**PPM1L (Protein phosphatase, Mg2+/Mn2+ dependent 1L) in Sus scrofa**

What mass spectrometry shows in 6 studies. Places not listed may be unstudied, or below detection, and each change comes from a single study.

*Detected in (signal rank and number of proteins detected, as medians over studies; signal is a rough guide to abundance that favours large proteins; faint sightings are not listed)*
• anterior pituitary cells  no. 2200 of 6400 (1 study)
• pancreas  no. 2800 of 6500 (2 studies, 2700 to 2900)
• longissimus dorsi muscle  no. 3100 of 5100 (1 study)
• pancreatic ductal organoids  no. 5000 of 8300 (1 study)

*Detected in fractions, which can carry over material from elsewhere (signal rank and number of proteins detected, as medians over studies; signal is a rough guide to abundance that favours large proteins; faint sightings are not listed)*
• gastric parietal cells, stimulation-associated vesicles  no. 280 of 2400 (1 study)

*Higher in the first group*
• 6 months vs 0 months old, large-body Lijiang pigs, in longissimus dorsi muscle of large-body Lijiang pigs: 2.8-fold (n=3)
• 6 months vs 0 months old, small-body Lijiang pigs, in longissimus dorsi muscle of small-body Lijiang pigs: 1.6-fold (n=3)